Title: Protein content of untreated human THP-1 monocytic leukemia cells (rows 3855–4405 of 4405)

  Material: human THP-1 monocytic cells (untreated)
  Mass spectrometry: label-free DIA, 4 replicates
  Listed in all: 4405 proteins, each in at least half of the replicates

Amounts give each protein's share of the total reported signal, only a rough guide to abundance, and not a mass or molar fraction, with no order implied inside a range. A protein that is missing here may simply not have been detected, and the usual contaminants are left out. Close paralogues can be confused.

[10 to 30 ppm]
  ABCC1
  ABHD17B
  ABHD3
  ABHD5
  ABT1
  ACSS2
  ACTMAP
  ACYP1
  ADCK5
  AGTPBP1
  AKAP8L
  AKT2
  ANAPC7
  ANKFY1
  ANKRD13D
  ANKRD52
  APBA3
  APOBEC3G
  ARHGEF10
  ARNT
  AURKB
  BAG5
  BAHCC1
  BAIAP2L1
  BBX
  BCAR1
  BCCIP
  BCR
  BLZF1
  BRPF1
  BTBD2
  CAB39L
  CASP4
  CASP7
  CCDC186
  CCP110
  CEP55
  CERT1
  CHD9
  CHID1
  CHKA
  CHKB
  CHLSN
  CHUK
  CKAP2
  CLK2
  CLN6
  CNST
  COQ8B
  CREBBP
  CRYBG1
  CSF1R
  CTDSPL2
  CTNNB1
  CUL4B
  CWC22
  CYFIP2
  DCAF4
  DCAF8
  DDX31
  DDX55
  DHRS7
  DIP2B
  DLD
  DOCK5
  DROSHA
  DUSP3
  E2F8
  EEIG2
  EIF1AY/EIF1AX
  EIF4A2
  ERICH1
  EXD2
  EXOC2
  EXOSC7
  FAAP100
  FASTKD5
  FBXW5
  FCF1
  FILIP1L
  FKRP
  FLT3
  GALE
  GDAP1
  GFM2
  GGCT
  GGPS1
  GLCCI1
  GMPR2
  GNPAT
  GOSR2
  GPRIN1
  GRN
  GSK3B
  GSPT1
  GTF2E1
  GTF2E2
  HCCS
  HDAC6
  HDGFL2
  HELB
  HERC5
  HMGCR
  HNRNPDL
  HSPA14
  HYAL3
  IFI16
  IFT122
  IGSF3
  IL1RAP
  INAVA
  INSR
  ITGB7
  JADE1
  JMJD6
  KAT2B
  KDM1B
  KIN
  KMT2A
  LACTB
  LAGE3
  LCP2
  LEO1
  LGALS3BP
  LONP2
  LPCAT4
  LRRC8A
  LSM14A
  MAGED2
  MAK16
  MAP4K2
  MAPK12
  MARF1
  MARS2
  MBP
  MCRIP2
  MED22
  MFN1
  MINPP1
  MMAA
  MRPL28
  MRPL40
  MRPL49
  MRPS5
  MTMR3
  MYD88
  MYO1E
  NAA80
  NARF
  NKTR
  NKX2-4
  NLRP2
  NME6
  NMT1
  NOL10
  NOL9
  NOP2
  NPRL2
  NUSAP1
  OGFOD3
  PARP9
  PDCL3
  PDLIM5
  PELP1
  PEX1
  PEX11B
  PHAF1
  PIAS1
  PIK3C3
  PLBD1
  PLEKHG2
  PLEKHG4
  PLOD2
  PLS3
  PLXNA1
  PLXNA3
  PNPLA2
  POLQ
  PPWD1
  PRKAG1
  PRKAR2B
  PRKCB
  PRKCQ
  PROSER3
  PRR12
  PRRC1
  PSME4
  PTGFRN
  PTGR1
  PTPRK
  QSOX2
  RAB3GAP1
  RAB7B
  RAD51D
  RAD54L2
  RALGAPA1
  RALGAPA2
  RAP2B
  RASA1
  RASAL3
  RASGRP4
  RBL1
  REL
  RESF1
  RFWD3
  RICTOR
  RINL
  RIPK1
  RMI2
  RMND5A
  RNF187
  RNMT
  RSL1D1
  SCAF4
  SCRN2
  SIKE1
  SIRT7
  SLAIN1
  SLC12A4
  SLC37A4
  SLC39A14
  SLC43A1
  SLU7
  SMARCA4
  SNAPC4
  SNRPGP15/SNRPG
  SNX33
  SORL1
  SOWAHD
  SPPL2B
  SRCAP
  SRR
  TADA3
  TANC1
  TAOK2
  TBC1D10B
  TBL2
  TENT4B
  TFCP2
  TFG
  TGFBI
  TIPRL
  TMOD1
  TNRC18
  TOB2
  TOP3A
  TRAPPC10
  TRIM14
  TRIM5
  TRMT1L
  TYSND1
  UBA2
  UGT3A2
  USP1
  USP34
  USP48
  VPS16
  VPS50
  WASHC2C
  WDTC1
  XRCC4
  ZC3H3
  ZC3HC1
  ZNF14
  ZNF627
  ZSCAN25
  ZYG11B

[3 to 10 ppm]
  ABCC4
  ABI2
  ABL2
  ACE
  ADAM15
  AFG2B
  AGO3
  ALKBH5
  ALOX5
  AP4B1
  AP5B1
  APC
  AREL1
  ARFGEF2
  ARHGAP25
  ASPHD1
  ASPM
  ATP11B
  ATP11C
  ATP13A2
  BCAS3
  BCL2L11
  BECN1
  BIRC2
  BLTP1
  BRF2
  BUD23
  BUD31
  C9orf78
  CASKIN2
  CCDC117
  CCDC97
  CD300A
  CDCA8
  CDK14
  CDK5RAP1
  CDYL
  CEP120
  CEP164
  CEP85
  CERCAM
  CFAP410
  CFAP97
  CHFR
  CHSY1
  CNOT9
  COL1A2
  COQ6
  CRADD
  CROCC
  CSNK1G3
  CWC15
  DBN1
  DCAF7
  DDX39A
  DEPDC7
  DNAJC1
  DNM3
  DOK1
  DPH6
  DR1
  DUS2
  E2F1
  ECHDC2
  ECSIT
  EMC9
  EMSY
  ERBIN
  ERCC6
  EXT2
  EXTL3
  FAM20B
  FANCF
  FBXO28
  FBXO38
  FBXO9
  FHIP1B
  FIRRM
  FNDC3A
  FYB1
  GBP2
  GBP4
  GEMIN6
  GINS3
  GLCE
  GOLGA4
  GRAMD1B
  GRB10
  GRHPR
  GTPBP2
  HECA
  HIBADH
  HIRA
  HLA-DRB1
  HRC
  HSPG2
  HYCC2
  ICOSLG
  IFIH1
  IGSF1
  IL4I1
  IQCB1
  IQGAP2
  ITPR3
  JCAD
  KAT7
  KDSR
  KLHDC4
  KRIT1
  LENG8
  LY75
  MADD
  MAU2
  MED14
  MFF
  MICALL1
  MTMR2
  MYO19
  NACC2
  NANP
  NDST2
  NF2
  NFRKB
  NFXL1
  NKAPD1
  NMI
  NOC3L
  NOC4L
  NOL12
  NSUN6
  NUB1
  NUDT7
  NUP58
  OXSM
  PABIR1
  PACC1
  PACS1
  PACS2
  PARG
  PCIF1
  PDE1B
  PDZD7
  PFKFB3
  PHC2
  PHF6
  PHKB
  PIAS4
  PKN3
  PLD1
  PLEKHH3
  POLM
  PPFIA3
  PPHLN1
  PPP1R14B
  PPP1R35
  PPP4R3A
  PPP6R2
  PRICKLE1
  PRKD3
  PSMG2
  PTK2
  Q9UF83 – Uncharacterized protein DKFZp434B061
  RAD9A
  RBL2
  RBM17
  RCCD1
  RGS3
  RIC1
  RPS15
  SASH1
  SDK1
  SELENOO
  SERPINB8
  SERPINB9
  SIGLEC1
  SIN3B
  SLC25A28
  SNX24
  SNX30
  SP100
  SPG7
  SPI1
  SPIRE1
  SPRYD4
  SRSF8
  SSBP1
  ST14
  SZRD1
  TAF6L
  TANC2
  TAPBPL
  TBC1D8B
  TCF25
  THAP12
  THBD
  TIMM10B
  TOM1L2
  TRAF7
  TRIM4
  TRIM58
  TSC1
  TTC17
  TTYH3
  UBE3B
  UBR1
  UFSP2
  ULK1
  UROD
  USP38
  USP40
  VAV2
  VPS41
  WAPL
  WDR59
  WWP2
  XYLT2
  ZBED1
  ZER1
  ZFAND5
  ZFP69
  ZNF507
  ZNF511
  ZNF512B

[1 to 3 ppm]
  AFAP1
  BCLAF3
  BTBD9
  CCM2
  CHD6
  CNOT11
  CNTN4
  CRLF3
  CUL7
  DCP2
  DHX58
  DNA2
  DPY19L1
  DYNC2H1
  DYNC2I1
  ELF2
  EPS15
  FBF1
  FRMD4A
  GCNT1
  GSK3A
  HERC6
  HLA-B
  HSPBAP1
  IL16
  JAK1
  JUP
  KAT5
  KCMF1
  LCMT2
  LRP10
  LSM11
  MAML1
  MRPL17
  MSL2
  NAXD
  NMT2
  PIP5K1A
  PPP1R10
  PTGER4
  PTX3
  RETREG3
  SCLT1
  SEZ6L2
  SPHK2
  TAFAZZIN
  TRAPPC4
  TTK
  TXNDC16
  UNC13B
  ZC3H12A

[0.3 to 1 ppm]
  C8orf82
  CDK18
  ESRRA
  GANC
  KBTBD2
  MNT
  RPS24
  ZNF3

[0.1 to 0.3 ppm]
  LARP1B
  REXO2